# AT3g62110 (At3g62110), Arabidopsis thaliana

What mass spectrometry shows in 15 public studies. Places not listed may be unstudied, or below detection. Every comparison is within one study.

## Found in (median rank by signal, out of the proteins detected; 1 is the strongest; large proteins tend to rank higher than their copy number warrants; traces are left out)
  leaf epidermis	no. 1100 of 3700 (1 study)
  leaf epidermis (Arabidopsis thaliana with Fusarium graminearum)	no. 1300 of 3600 (1 study)
  seedling	no. 2200 of 6100 (5 studies, 1800 to 2700)
  leaf	no. 1700 of 2700 (4 studies, 1000 to 2100)
  whole plant	no. 2400 of 4900 (3 studies, 2100 to 2900)
  seed	no. 4500 of 7800 (1 study)

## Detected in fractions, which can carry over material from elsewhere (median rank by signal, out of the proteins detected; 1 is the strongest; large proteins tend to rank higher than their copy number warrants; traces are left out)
  leaf apoplast, apoplastic fluid	no. 280 of 1800 (1 study)
  leaf apoplast, apoplastic fluid (Arabidopsis thaliana with Albugo laibachii)	no. 320 of 2000 (1 study)
  leaf apoplast, apoplastic fluid (Arabidopsis thaliana with Albugo candida)	no. 490 of 2000 (1 study)